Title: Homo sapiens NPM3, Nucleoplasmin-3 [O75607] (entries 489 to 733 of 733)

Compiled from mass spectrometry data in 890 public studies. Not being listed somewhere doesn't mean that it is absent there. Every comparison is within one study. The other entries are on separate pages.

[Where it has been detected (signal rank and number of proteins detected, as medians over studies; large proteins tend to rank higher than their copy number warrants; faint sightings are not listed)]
- HFFF-TERT fibroblasts (Homo sapiens with Human betaherpesvirus 5): no. 5000 of 7800 (1 study)
- WM239A cells: no. 4900 of 7200 (1 study)
- OCI-Ly1 cells: no. 5200 of 7900 (1 study)
- placenta barrier model: no. 5000 of 7200 (1 study)
- KBM-7 cells: no. 5200 of 7500 (1 study)
- glioma stem cells: no. 5700 of 8500 (2 studies, 4600 to 6800)

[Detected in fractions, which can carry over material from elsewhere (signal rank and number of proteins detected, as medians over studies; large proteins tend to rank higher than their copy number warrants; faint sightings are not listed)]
- HEK293F cells, nucleus: no. 150 of 5100 (1 study)
- MDS-L cells, nucleus: no. 160 of 2400 (1 study)
- U2OS cells, microtubule-enriched residue: no. 180 of 2800 (1 study)
- T-47D cells, extracellular vesicles: no. 100 of 690 (1 study)
- HEK293 cells, Sarkosyl-soluble fraction: no. 250 of 3300 (1 study)
- Huh7 cells, polysomes (Homo sapiens with Poliovirus): no. 150 of 990 (1 study)
- HEK293 cells, chromatin: no. 330 of 4500 (1 study)
- HCT116 cells, cytoplasm: no. 300 of 3200 (1 study)
- HCT116 cells, nucleoli: no. 170 of 970 (1 study)
- Huh7 cells, polysomes (Homo sapiens with Zika virus): no. 170 of 960 (1 study)
- Huh7 cells, polysomes: no. 180 of 990 (1 study)
- naive pluripotent stem cells, chromatin: no. 440 of 5600 (1 study)
- rhabdomyosarcoma cells, membranes: no. 400 of 4500 (1 study)
- HEK293 cells, nucleoplasm: no. 370 of 3700 (2 studies, 180 to 570)
- Huh7 cells, polysomes (Homo sapiens with Dengue virus): no. 180 of 880 (1 study)
- HEK293F cells, cytoplasm: no. 480 of 5700 (1 study)
- U2OS cells, nucleus: no. 250 of 1600 (1 study)
- BEAS-2B cells, nucleus: no. 390 of 3600 (1 study)
- HEK293 cells, nucleus: no. 230 of 1200 (1 study)
- A549 cells, nucleus: no. 280 of 1500 (1 study)
- Jurkat cells, nucleus: no. 340 of 1900 (1 study)
- HCT116 cells, nucleus: no. 460 of 3100 (4 studies, 330 to 940)
- HL-60 cells, nucleus: no. 350 of 1600 (2 studies, 310 to 390)
- SU-DHL-5 cells, chromatin: no. 530 of 3400 (1 study)
- MDA-MB-231 cells, nucleus: no. 630 of 4600 (1 study)
- coronary artery endothelial cells, nucleus: no. 320 of 1200 (1 study)
- HAP1 cells, nucleus: no. 480 of 2400 (1 study)
- MDA-MB-231 cells, membranes: no. 680 of 4300 (1 study)
- foreskin fibroblasts, nucleus: no. 690 of 4500 (1 study)
- HCT116 cells, membranes: no. 660 of 3800 (1 study)
- MIA PaCa-2 cells, membranes: no. 520 of 2300 (1 study)
- HD-MB03 cells, nucleus: no. 510 of 2200 (1 study)
- umbilical vein endothelial cells, mitochondria (Homo sapiens with Acinetobacter baumannii): no. 560 of 2600 (1 study)
- IMR-90 cells, soluble fraction: no. 940 of 7100 (1 study)
- HCT116 cells, culture medium: no. 600 of 2400 (2 studies, 590 to 610)
- SK-N-AS cells, plasma membrane: no. 830 of 4400 (1 study)
- KBM-7 cells, chromatin: no. 740 of 3200 (1 study)
- HEK293 cells, cytosol: no. 800 of 3500 (1 study)
- pancreatic cancer cell lines, nucleus: no. 760 of 2800 (1 study)
- BLaER1 cells, chromatin: no. 1200 of 4800 (1 study)
- Jurkat cells, extracellular vesicles: no. 1200 of 4600 (1 study)
- IMR-5 cells, plasma membrane: no. 1300 of 4500 (1 study)
- NGP cells, plasma membrane: no. 1500 of 5500 (1 study)
- LS1034 cells, culture medium: no. 1600 of 5700 (1 study)
- IMR-90 cells, insoluble fraction: no. 2000 of 7300 (1 study)

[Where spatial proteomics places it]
- nucleus: NCI-H1975 cells, NCI-H2009 cells, NCI-H727 cells, HEK293 cells, SGBS preadipocytes
- high-density nucleosol, including ribosome: HCC827 cells, MCF7 cells, NCI-H322 cells, U251 cells

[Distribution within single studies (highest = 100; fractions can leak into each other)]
- autonomic ganglia cancer cell lines 100, endometrium cancer cell lines 74, liver cancer cell lines 61, soft tissue cancer cell lines 61, down to thyroid cancer cells 27
- CAL-51 cells 100, T47D cells 96, MDA-MB-157 cells 83, SUM149PT cells 65, down to BT-20 cells 45
- JSQ-3 cells 100, SQ20B cells 89, SCC61 cells 20
- PLB-985 cells 100, HL-60 cells 88, U-937 cells 82, Kasumi-1 cells 80, down to SET-2 cells 8
- A3 cells 100, TANOUE cells 99, PEER cells 77, BE-13 cells 75, down to 380 cells 31
- KYSE-270 cells 100, SU.86.86 cells 24, COR-L24 cells 14, TT cells 8
- 2102Ep cells 100, embryonic stem cells 67, foreskin fibroblasts 5
- induced pluripotent stem cells 100, iPSC-derived endothelial cells 32, HUVEC 29
- HLE cells 100, HuH-1 cells 82, PLC/PRF/5 cells 72, HLF cells 68, down to SNU-387 cells 18
- NCI-H2030 cells 100, Jurkat cells 72, K562 cells 51, A431 cells 50, down to BLM cells 29
- Panc 10.05 cells 100, PANC-1 cells 58, HPAC cells 52, MIA PaCa-2 cells 49, down to SW1990 cells 12
- HLE cells 100, HuH-1 cells 82, PLC/PRF/5 cells 72, HLF cells 67, down to SNU-387 cells 17
- NLF cells 100, SH-SY5Y cells 100, NBL-S cells 48
- OVSAHO cells 100, IGROV1 cells 86, ES-2 cells 77, A2780 cells 64, down to SK-OV-3 cells 16
- fractions of neural stem cells: nucleus 100, cytosol 45, whole 42

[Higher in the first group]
- human A375 melanoma cells; vemurafenib (24 h) vs untreated: 1.5-fold (n=3)
- human A375 melanoma cells; riboflavin-deficient vs 1 µM riboflavin medium, 144 h: 1.6-fold (n=5)
- human AC16 cardiomyocyte cell line cells; shRPL3 with RPL3L expression vs parental RPL3-expressing cells, both with doxycycline for 8 days: 2.8-fold (n=3)
- primary human brain astrocytes cultured from healthy cortical tissue; SARS-CoV-2 infection vs mock: 1.3-fold (n=3)
- primary human brain astrocytes cultured from healthy cortical tissue; HIV-1 and SARS-CoV-2 co-infection vs mock: 1.7-fold (n=3)
- primary B cells isolated from human peripheral blood and cultured; EBV infection (2 days) vs uninfected: 6.5-fold (n=3)
- primary B cells isolated from human peripheral blood and cultured; EBV infection (4 days) vs uninfected: 11-fold (n=3)
- primary B cells isolated from human peripheral blood and cultured; EBV infection (7 days) vs uninfected: 8-fold (n=3)
- primary B cells isolated from human peripheral blood and cultured; EBV infection (14 days) vs uninfected: 5.8-fold (n=3)
- primary B cells isolated from human peripheral blood and cultured; EBV infection (28 days) vs uninfected: 4.8-fold (n=3)
- colon tissue from colorectal cancer patients; colorectal cancer tumor vs adjacent normal tissue: 2.1-fold (n=45)
- colorectal carcinoma tissue vs colorectal adenoma tissue; colorectal cancer vs adenoma: 1.5-fold (n=30)
- crude chromatin fraction of human HEK293 cells; heat shock vs control: 3-fold (n=3)
- crude chromatin fraction of human HEK293 cells; heat shock followed by recovery vs control: 3.5-fold (n=3)
- secreted proteins in serum-free conditioned medium of human HS-5 bone marrow stromal cells; LYN knockout vs wild type: quantified only in LYN KO (n=3)
- human HT-29 colorectal adenocarcinoma cells; 50 µM mitragynine (24 h) vs DMSO vehicle: 1.6-fold (n=5)
- human induced pluripotent stem cells 201B7 vs human dermal fibroblasts HDF1388 in culture; iPSC 201B7 vs parental dermal fibroblasts: 3.7-fold (n=3)
- laser-microdissected inner epidermis (excluding stratum corneum) of human skin biopsies; lesional vs non-lesional skin of psoriasis patients: 4.3-fold (n=8)
- laser-microdissected inner epidermis (excluding stratum corneum) of human skin biopsies; lesional psoriasis skin vs healthy control skin: 5.9-fold (n=8)
- liver tissue from patients with hepatocellular carcinoma; hepatocellular carcinoma tumor vs adjacent non-tumor tissue: 4.1-fold (n=124)
- laser-microdissected cells from FFPE lymph node tissue of a patient with composite lymphoma; classical Hodgkin lymphoma cells vs germinal centre B cells: 2.2-fold (n=4, technical repeats)
- laser-microdissected cells from FFPE lymph node tissue of a patient with composite lymphoma; classical Hodgkin lymphoma cells vs small lymphocytic lymphoma cells: 2.9-fold (n=4, technical repeats)
- IL-2 expanded human MAIT cells isolated from blood and cultured; stimulation (anti-CD3/CD28, IL-12, IL-18, 18 h) vs IL-2 only: 2.9-fold (n=4)
- human MDA-MB-231 triple-negative breast cancer cells; cisplatin-resistant vs cisplatin-sensitive: 2-fold (n=3)
- laser-microdissected cells from formalin-fixed prostate tissue of a patient with signet ring cell carcinoma; signet ring carcinoma cells vs non-cancerous epithelial cells: 2.1-fold (n=3)
- human induced pluripotent stem cell-derived retinal pigment epithelium monolayers; 12 h after enzymatic dissociation vs undissociated monolayer: 1.7-fold (n=3)
- human induced pluripotent stem cell-derived retinal pigment epithelium monolayers; 48 h after enzymatic dissociation vs undissociated monolayer: 2.4-fold (n=3)
- human SH-SY5Y neuroblastoma cells; differentiation for 10 days vs undifferentiated, wild type: 1.6-fold (n=3)
- in vitro stimulated primary human T cells; chronic vs acute stimulation at day 6: 3.4-fold (n=3)
- chromatin fraction of human U2OS cells; H2O2 (60 min) vs untreated: 1.9-fold (n=4)
- human WERI-RB1 retinoblastoma cells; etoposide-resistant WERI-ETOR vs parental WERI-RB1: 1.7-fold (n=5)

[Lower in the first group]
- human 22Rv1 prostate cancer cells vs human RWPE-1 benign prostate epithelial cells; 22Rv1 prostate cancer cells vs benign RWPE-1 cells, both in MEM: 1.9-fold (n=3)
- human A549 cells; influenza A virus infection (18 h) vs mock: 1.8-fold (n=3)
- human A549 lung carcinoma cells; PRDX6 knockdown vs control siRNA: 2-fold (n=3)
- human A549 lung carcinoma cells; PRDX6 knockdown vs control siRNA, both with 4 Gy ionizing radiation: 1.6-fold (n=3)
- human ASC/TERT1 adipose-derived mesenchymal stem cells carrying an empty vector; osteogenic induction for 14 days vs growth medium (day 0), mock control cells: 1.6-fold (n=3)
- chromatin fraction of human BLaER1 cells; 24 h after induction vs uninduced, both DMSO vehicle: 1.6-fold (n=3)
- primary normal human bronchial epithelial cells (NHBE) grown in culture; SARS-CoV-2 infection vs mock, both vehicle-treated: 1.7-fold (n=6)
- engineered cardiac microtissues from human embryonic stem cell-derived cardiomyocytes and fibroblasts; hESC-macrophage engraftment vs no macrophages, day 14: 2.5-fold (n=9)
- differentiated epithelial cells of human colon organoids grown in vitro vs stem cells of human colon organoids grown in vitro; differentiated cells vs stem cells: 1.8-fold (n=3)
- primary human coronary artery endothelial cells cultured for 7 days; 1% O2 vs 20% O2 for 7 days: 1.7-fold (n=5)
- cultured human cells; STM METTL3 inhibitor vs DMSO: 1.5-fold (n=4)
- human neural stem cells differentiated in culture for 14 days vs human neural stem cells in culture; 14 days of differentiation (PBS) vs undifferentiated: 2-fold (n=3)
- adipocytes differentiated in culture from stromal vascular fraction cells of human subcutaneous adipose tissue; rosiglitazone vs solvent control: 2-fold (n=7)
- embryoid bodies differentiated from human hi12 iPSCs vs human hi12 induced pluripotent stem cells; embryoid bodies vs iPSCs: 1.6-fold (n=3)
- human EW-7 Ewing sarcoma cells with doxycycline-inducible EWSR1-FLI1 shRNA; doxycycline-induced EWSR1-FLI1 knockdown vs untreated: 1.5-fold (n=3)
- human gingival fibroblasts cultured in vitro; HSV-1 infection 36 h vs 0 h: 1.6-fold (n=3)
- human gingival fibroblasts cultured in vitro; HSV-1 infection 48 h vs 0 h: 2.1-fold (n=3)
- human gingival fibroblasts cultured in vitro; HSV-1 infection 72 h vs 0 h: 2.3-fold (n=3)
- human HCT116 colorectal cancer cells; CSC-enriched spheroids in serum-free 3D culture vs adherent parental cells in serum-containing medium: 1.6-fold (n=3)
- human HEK293 cells; ATP5F1B knockout vs wild type: 1.6-fold (n=3)
- human HEK293T cells; MG132 vs DMSO in complete medium: 1.8-fold (n=4)
- human HEK293T cells; MG132 vs DMSO in cysteine-free medium: 2.3-fold (n=4)
- CD34-positive hematopoietic stem cells from mobilized peripheral blood of healthy donors, expanded in vitro; 14 days on 3D PDMS scaffolds vs day 0: 1.8-fold (n=4)
- human induced pluripotent stem cells undergoing hepatogenic differentiation; day 12 of hepatogenic differentiation vs day 0 undifferentiated: 5-fold (n=4)
- human induced pluripotent stem cells undergoing hepatogenic differentiation; day 12 of HC3X differentiation vs day 0 undifferentiated: 5.9-fold (n=4)
- human induced pluripotent stem cells undergoing hepatogenic differentiation; day 20 of HC3X differentiation vs day 0 undifferentiated: 6.5-fold (n=4)
- human HL-60 acute myeloid leukemia cells; venetoclax-azacitidine resistant subline vs parental: 1.6-fold (n=4)
- human HMC3 microglial cells; Torin2 (24 h) vs DMSO: 1.6-fold (n=3)
- human HT-1080 fibrosarcoma cells; miR-940 overexpression vs control pre-miR transfection: 1.6-fold (n=4)
- human hTERT RPE-1 retinal pigment epithelial cells; ionizing radiation-induced senescence vs proliferating cells: 1.9-fold (n=4)
- human imBMEP-A immortalized bone marrow erythroid progenitor cells; day 7 vs day 0 of differentiation: 2.6-fold (n=8)
- human IMR-32 neuroblastoma cells stably transduced with shRNA lentivirus; PHLDA1 silencing vs control shRNA: 1.7-fold (n=5)
- induced hepatocytes differentiated from human iPSCs in culture vs human induced pluripotent stem cells; induced hepatocytes vs iPSCs, both control: 6.8-fold (n=5)
- human hiPSC-derived Ngn2-induced neurons vs human hiPSCs; Ngn2-induced neurons (18 days) vs hiPSCs: 12-fold (n=2)
- H9 human embryonic stem cells differentiating into induced neurons by NGN2 induction; day 4 vs day 0 of neuronal differentiation: 1.3-fold (n=2)
- H9 human embryonic stem cells differentiating into induced neurons by NGN2 induction; day 6 vs day 0 of neuronal differentiation: 2.3-fold (n=2)
- H9 human embryonic stem cells differentiating into induced neurons by NGN2 induction; day 8 vs day 0 of neuronal differentiation: 1.7-fold (n=2)
- H9 human embryonic stem cells differentiating into induced neurons by NGN2 induction; day 10 vs day 0 of neuronal differentiation: 1.9-fold (n=2)
- H9 human embryonic stem cells differentiating into induced neurons by NGN2 induction; day 12 vs day 0 of neuronal differentiation: 2.3-fold (n=2)
- human iPSC-derived NGN2-induced glial-free excitatory neurons (igNeurons) differentiated from iPSCs; 9 days of differentiation vs undifferentiated iPSCs: 6.6-fold (n=3)
- human H9 embryonic stem cell-derived induced neurons at day 12 of differentiation; FAM134C-GFP rescue vs double knockout without rescue: 1.5-fold (n=3)
- human iPSC-derived cells carrying doxycycline-inducible NGN2, cultured feeder-free; day 7 of neuronal induction vs undifferentiated iPSCs: 4.2-fold (n=3)
- human iPSC-derived cells carrying doxycycline-inducible NGN2, cultured feeder-free; day 14 of neuronal induction vs undifferentiated iPSCs: 6.4-fold (n=3)
- human iPSC-derived cardiomyocytes; day 60 vs day 5 of maturation, wild type: 18-fold (n=3)
- human iPSC-derived cardiomyocytes; day 60 vs day 5 of maturation, cTnC D65A mutant: 4.9-fold (n=3)
- human iPSC-derived endothelial cells vs human induced pluripotent stem cells; iPSC-derived endothelial cells (day 21) vs undifferentiated iPSCs: 2.8-fold (n=3)
- human induced pluripotent stem cells differentiated into keratinocytes in culture; day 17 of differentiation vs day 0: 3.4-fold (n=5)
- human KOLF2.1J iPSCs differentiated into neurons in culture; day 7 of neuronal differentiation vs undifferentiated iPSCs: 2.4-fold (n=5)
- human KOLF2.1J iPSCs differentiated into neurons in culture; day 10 of neuronal differentiation vs undifferentiated iPSCs: 4.3-fold (n=5)
- human KOLF2.1J iPSCs differentiated into neurons in culture; day 14 of neuronal differentiation vs undifferentiated iPSCs: 5.4-fold (n=5)
- human KOLF2.1J iPSCs differentiated into neurons in culture; day 21 of neuronal differentiation vs undifferentiated iPSCs: 6.3-fold (n=5)
- human KOLF2.1J iPSCs differentiated into neurons in culture; day 28 of neuronal differentiation vs undifferentiated iPSCs: 13-fold (n=5)
- human Ff-I01 iPSCs differentiated into hepatocyte-like cells in 2D culture; day 9 of differentiation vs day 0 iPSCs: 1.4-fold (n=3)
- human Ff-I01 iPSCs differentiated into hepatocyte-like cells in 2D culture; day 11 of differentiation vs day 0 iPSCs: 1.8-fold (n=3)
- human Ff-I01 iPSCs differentiated into hepatocyte-like cells in 2D culture; day 13 of differentiation vs day 0 iPSCs: 1.8-fold (n=3)
- human Ff-I01 iPSCs differentiated into hepatocyte-like cells in 2D culture; day 17 of differentiation vs day 0 iPSCs: 2.5-fold (n=2)
- human Ff-I01 iPSCs differentiated into hepatocyte-like cells in 2D culture; day 21 of differentiation vs day 0 iPSCs: 3.7-fold (n=3)
- human jejunal enteroids derived from adult stem cells; basal-out suspension culture vs Matrigel culture, both in differentiation medium for 6 days: 1.7-fold (n=4)
- human jejunal enteroids derived from adult stem cells; apical-out suspension culture vs Matrigel culture, both in differentiation medium for 6 days: 4.4-fold (n=4)
- human K562 cells with SNORD127 gene inactivated; PMA vs untreated, in SNORD127-inactivated cells: 1.7-fold (n=3)
- human K562 cells with SNORD98 gene inactivated; PMA vs untreated, in SNORD98-inactivated cells: 1.6-fold (n=4)
- human LNCaP prostate cancer cells grown as 3D organoids in matrix; bicalutamide-resistant vs parental: 1.6-fold (n=4)
- human LNCaP cells grown in charcoal-stripped serum medium; 10 nM R1881 vs ethanol vehicle: 1.6-fold (n=3)
- human LUHMES cells differentiated towards neurons in culture; day 15 of differentiation vs day 0, wild type: 6.3-fold (n=3)
- cytosolic fraction of human MB135 myoblasts with inducible PABPN1 Ala16; doxycycline-induced expanded PABPN1 (Ala16) vs vehicle: 2.3-fold (n=3)
- human MCF10A cells; TGF-β1 (10 days) vs untreated: 1.7-fold (n=2)
- human MCF7 breast cancer cells; long-term estrogen-deprived (LTED) vs parental, both serum-starved and unstimulated: 3.4-fold (n=3)
- human MCF7 breast cancer cells; long-term estrogen-deprived (LTED) cells in their own estrogen-free medium vs parental cells in normal medium: 3.9-fold (n=3)
- human MCF7 breast cancer cells; long-term estrogen deprivation vs parental regular medium: 4-fold (n=3)
- human MDA-MB-231 breast cancer cells; palbociclib (7 days) vs DMSO, in serum-containing medium: 1.9-fold (n=2)
- human MDA-MB-231 breast cancer cells; palbociclib (7 days) vs DMSO, serum-free medium for the last 24 h: 1.6-fold (n=3)
- human MO3.13 oligodendroglial cell line; PMA (96 h) vs untreated: 2-fold (n=3)
- human MV4-11 leukemia cells; PROTAC 5a1 plus PROTAC 43 (100 nM each, 5 h) vs DMSO: 3.3-fold (n=4)
- 3D neural stem cell spheroids derived from human SBAD2 iPSCs by neural induction vs human SBAD2 induced pluripotent stem cells; day 21 neural stem cells vs day 0 iPSCs: 2.9-fold (n=5)
- human PaTu-8902 pancreatic cancer cells; 5 uM brequinar (7 days) vs DMSO: 1.5-fold (n=3)
- human PC3 prostate cancer cells vs human RWPE-1 benign prostate epithelial cells; PC3 prostate cancer cells vs benign RWPE-1 cells, both in MEM: 2.6-fold (n=3)
- human ReNcell neural stem cells differentiated into neurons; day 3 vs day 0 of neuronal induction, 2D culture: 2-fold (n=2)
- human ReNcell neural stem cells differentiated into neurons; day 8 vs day 0 of neuronal induction, 2D culture: 2.8-fold (n=2)
- human ReNcell neural stem cells differentiated into neurons; day 18 vs day 0 of neuronal induction, 2D culture: 3.1-fold (n=2)
- human ReNcell neural stem cells differentiated into neurons; day 8 vs day 0 of neuronal induction, 3D culture: 2.2-fold (n=2)
- human ReNcell neural stem cells differentiated into neurons; day 18 vs day 0 of neuronal induction, 3D culture: 2.6-fold (n=2)
- human RPE1 cells arrested in G1 with palbociclib; palbociclib 6 days vs 2 days: 1.4-fold (n=3)
- human SEM B-cell acute lymphoblastic leukemia cells carrying an auxin-inducible degron on CTCF; CTCF degradation by IAA (48 h) vs untreated: 1.4-fold (n=3)
- human SH-SY5Y neuroblastoma cells; retinoic acid (7 days) vs vehicle: quantified only in vehicle 7 d (n=3)
- human SH-SY5Y neuroblastoma cells; differentiated vs undifferentiated, wild type: 1.6-fold (n=3)
- human SH-SY5Y neuroblastoma cells; retinoic acid in 3% FBS for 6 days vs undifferentiated: 3-fold (n=3)
- human pluripotent stem cells differentiating into cerebral organoids; 8 days vs 0 min of differentiation: 1.4-fold (n=4)
- human SW1222 colorectal cancer cells; hypoxia vs normoxia, both at pH 7.4: 1.9-fold (n=3)
- human SW1222 colorectal cancer cells; hypoxia vs normoxia, both at pH 6.4: 1.9-fold (n=3)
- intact dorsal forebrain-enriched telencephalic organoids grown from human H9 embryonic stem cells; day 60 vs day 40: 1.4-fold (n=3)
- PMA-differentiated human THP-1 macrophages vs human THP-1 cells; PMA-differentiated M0 macrophages vs undifferentiated THP-1 monocytes: 1.6-fold (n=3)
- human naive pluripotent stem cells differentiated in 2D culture toward trophectoderm; 2% DMSO vs N2B27 medium without DMSO: 1.6-fold
- human WI-38 fibroblast cells; aging vs control: 2.3-fold

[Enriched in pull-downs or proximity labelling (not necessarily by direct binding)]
- anti-p62 immunoprecipitates from human A549 cells vs IgG control immunoprecipitates from human A549 cells; p62 pull-down vs IgG control, untreated cells: 3.4-fold (n=4)
- anti-V5 pull-downs from human COV318 ovarian cancer cells; V5-CT45 pull-down vs V5 alone: quantified only in COV318 V5-CT45 (n=3)
- affinity purifications from human cells expressing SARS-CoV-2 Nsp1; Nsp1 pull-down vs control pull-down: quantified only in Nsp1 (n=3)
- biotinylated DNA pull-downs from nuclear extracts of human glioblastoma stem cells; IQGAP3 promoter region 1 DNA pull-down vs control pull-down: 5.2-fold (n=2)
- anti-IGF2BP3 or control IgG immunoprecipitates from human HCT116 cells; anti-IGF2BP3 pull-down with RNase wash vs control IgG, DMSO vehicle: 21-fold (n=3)
- StrepTactin pull-downs from human HEK293 Flp-In T-REx cells; G73,74A FUBI-eS30-StHA pull-down vs HASt-GFP pull-down: quantified only in G73,74A mutant (n=3)
- StrepTactin pull-downs from human HEK293 Flp-In T-REx cells; G74V FUBI-eS30-StHA pull-down vs HASt-GFP pull-down: quantified only in G74V mutant (n=3)
- proximity-labelled proteins in human Flp-In T-REx 293 UPF3B knockout cells; TurboID-UPF3B wild type vs TurboID control: quantified only in UPF3B wild type (n=3)
- anti-FLAG pull-downs from human HEK293 cells stably expressing FLAG-HA-tagged proteins; KAT6A wild-type pull-down vs GFP alone: quantified only in KAT6A wild-type (n=2)
- anti-FLAG pull-downs from human HEK293 cells stably expressing FLAG-HA-tagged proteins; KAT6A WH1 KQ-AA mutant pull-down vs GFP alone: quantified only in KAT6A WH1 mutant (n=3)
- anti-FLAG pull-downs from human Flp-In T-REx HEK-293 cells expressing BirA-FLAG-GATAD1; wild-type GATAD1 pull-down vs non-induced control: 2.5-fold (n=3)
- anti-FLAG pull-downs from human Flp-In T-REx HEK-293 cells expressing BirA-FLAG-GATAD1; GATAD1 S102A pull-down vs non-induced control: 2.1-fold (n=3)
- pull-downs with recombinant AMP-Rlig1 from lysates of human HEK293 Rlig1-knockout cells vs pull-downs with beads alone from lysates of human HEK293 Rlig1-knockout cells; AMP-Rlig1 pull-down vs bead control, menadione-treated cells: 4.8-fold (n=3)
- pull-downs with recombinant K57A-Rlig1 from lysates of human HEK293 Rlig1-knockout cells vs pull-downs with beads alone from lysates of human HEK293 Rlig1-knockout cells; K57A-Rlig1 pull-down vs bead control, menadione-treated cells: 4.9-fold (n=3)
- anti-HA pull-downs from human HEK293F cells transfected with MOF constructs; MOF 3KR pull-down vs empty vector: quantified only in MOF 3KR (n=3)
- immunoprecipitates from RIPK2-knockout human HEK293T cells transfected with RIPK2 constructs; anti-FLAG pull-down of cytoplasmic (NES) 3xFLAG-RIPK2 vs IgG control pull-down: quantified only in NES RIPK2-FLAG (n=4)
- Strep-Tactin pull-downs from human HEK293T cell lysate; H1.2 pull-down vs empty beads: 630-fold (n=3)
- Strep-tag pull-downs from human HEK293T cell lysate with recombinant H1.2 bait vs Strep-tag pull-downs from human HEK293T cell lysate with no bait protein; H1.2 pull-down vs beads only: 16-fold (n=3)
- BioID proximity-labeling samples from human HEK293T cells; DDX21 wild-type BioID vs GFP BioID control: 3-fold (n=3)
- acyl-biotin exchange pull-downs from human HEK293T cells; with hydroxylamine vs without hydroxylamine: quantified only in with hydroxylamine (n=2)
- anti-FLAG pull-downs from human HEK293T cells transfected with N-terminal Strep-Flag-tagged constructs; CEP70 CC1-2 fragment pull-down vs RAF1 control pull-down: 2.8-fold (n=6)
- native mononucleosome chromatin immunoprecipitates from human HEK293T cells; VPS72 antibody IP vs GFP antibody IP: 8.2-fold (n=2)
- RIME pull-downs from human MCF-7 cells; TRIM24 pull-down vs IgG: quantified only in MCF-7 TRIM24 (n=4)
- His6-tagged bait pull-downs on m-IMAC columns from human MCF-7 cell lysate; His6-Max pull-down vs His6-GFP control pull-down: 9.3-fold (n=3, technical repeats)
- RIME pull-downs from human OCI-Ly7 lymphoma cells; anti-BCOR pull-down vs rabbit IgG, DMSO-treated cells: 2.2-fold (n=4)
- anti-V5 pull-downs from human OVCAR5 ovarian cancer cells; V5-CT45 pull-down vs V5 alone: quantified only in OVCAR5 V5-CT45 (n=3)
- immunoprecipitates from human U2OS cells; anti-SUMO2/3 IP vs control IgG IP, in SENP3 knockout cells: quantified only in KO SUMO2/3 IP (n=3)
- streptavidin pull-downs from human U2OS Flp-In T-REx cells expressing TurboID fusions, induced with tetracycline for 24 h; TurboID-TAp53β pull-down vs TurboID alone: 6.6-fold (n=3)
- streptavidin pull-downs from human U2OS Flp-In T-REx cells expressing TurboID fusions, induced with tetracycline for 24 h; TurboID-Δ133p53α pull-down vs TurboID alone: 2.7-fold (n=3)
- streptavidin pull-downs from human U2OS Flp-In T-REx cells expressing TurboID fusions, induced with tetracycline for 24 h; TurboID-Δ40p53α pull-down vs TurboID alone: 5.2-fold (n=3)

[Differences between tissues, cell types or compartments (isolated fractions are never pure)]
- Homo sapiens; embryonal carcinoma cells vs foreskin fibroblasts: 19-fold higher (n=3)
- Homo sapiens; embryonic stem cells vs foreskin fibroblasts: 14-fold higher (n=3)
- Homo sapiens; foreskin fibroblasts vs H9 embryonic stem cells: 1.5-fold lower (n=3)
- Homo sapiens foreskin fibroblasts; nuclear vs cytoplasmic fraction, mock-infected: 3.5-fold higher (n=3)
- Homo sapiens HEK293F cells; nuclear fraction vs cytoplasmic fraction: 3.6-fold higher (n=4)
- Homo sapiens; hepatic stellate cells vs hepatocytes: quantified only in Stellate cells (n=3)
- Homo sapiens; Huh-7 Lunet hepatoma cells vs HEK293 cells: 2.5-fold lower (n=4)
- Homo sapiens; HUVECs vs iPSCs: 3.4-fold lower (n=3)
- Homo sapiens; hiPS cells vs HEK293 cells, both carrying inducible KRAB-dCas9: 1.9-fold higher (n=3)
- Homo sapiens; KURAMOCHI vs OVSAHO cells: 4.7-fold lower (n=6)
- Homo sapiens; KURAMOCHI vs NIHOVCAR3 cells: 2.2-fold lower (n=6)
- Homo sapiens; KURAMOCHI vs CAOV3 cells: 1.8-fold lower (n=6)
- human neural stem cells; nucleus vs whole cell input: 2.4-fold higher (n=4)
- human neural stem cells; nucleus vs cytosol: 2.2-fold higher (n=4)
- Homo sapiens; hSYN1::dTomato+ neurons vs SOX2::EGFP+ progenitors at day 40: 1.6-fold lower (n=3)
- Homo sapiens; SCC-25 cells vs HSC-6 cells: 1.7-fold higher (n=3)

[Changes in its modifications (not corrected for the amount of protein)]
- S13 phosphorylation (O75607): human Jurkat T cells; activation for 6 h vs unstimulated: 3.5-fold higher (n=3)
- S13 phosphorylation (O75607): human Jurkat T cells; activation for 18 h vs unstimulated: 3.6-fold higher (n=3)
- S13 phosphorylation (O75607): human U937 cells (control clones); TNF plus Smac mimetic plus IDN-6556 vs TNF plus Smac mimetic (3 h): 5.2-fold lower (n=7)
- S147 and/or S151 and/or S158 phosphorylation (O75607): mononuclear cells from acute myeloid leukemia patient blood, snap-frozen; overnight delay vs direct processing, both snap-frozen: 9.1-fold lower (n=2)
- S16 phosphorylation (O75607): human HCT116 cells; Salmonella infection (30 min) vs uninfected: 3.5-fold higher (n=3)
- S16 phosphorylation (O75607): human HCT116 cells; Salmonella infection (2 h) vs uninfected: 1.7-fold higher (n=3)
- S16 phosphorylation (O75607): human HCT116 cells; Salmonella infection for 2 h vs 30 min: 2.1-fold lower (n=3)